== CTHT_0048450 Protein transport protein SEC24, Chaetomium thermophilum ==

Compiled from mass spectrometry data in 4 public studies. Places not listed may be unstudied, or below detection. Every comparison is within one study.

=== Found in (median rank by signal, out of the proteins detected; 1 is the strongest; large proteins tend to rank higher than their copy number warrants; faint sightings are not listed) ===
mycelium; rank 670 of 3700 (1 study)
cultured cells; rank 1100 of 5000 (1 study)

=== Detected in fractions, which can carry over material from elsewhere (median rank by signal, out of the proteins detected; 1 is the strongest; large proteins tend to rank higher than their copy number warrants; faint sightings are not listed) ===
cultured cells, high-molecular-weight SEC fractions; rank 370 of 3000 (1 study)

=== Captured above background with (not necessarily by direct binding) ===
SND3-TwinStrep/CCDC47-FLAG pull-down vs wild-type control pull-down, both in the ribosome-pellet fraction — ribosome-pellet fraction of anti-FLAG pull-downs from Chaetomium thermophilum membranes — quantified only in SND3/CCDC47 pellet (n=4)